**409668 Proteasome inhibitor PI31 subunit in Apis mellifera**

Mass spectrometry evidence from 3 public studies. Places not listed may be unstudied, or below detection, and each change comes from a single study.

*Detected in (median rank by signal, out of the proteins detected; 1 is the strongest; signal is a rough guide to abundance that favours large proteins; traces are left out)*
sperm  no. 420 of 3400 (1 study)
venom  no. 280 of 450 (1 study)
whole body  no. 840 of 1700 (1 study)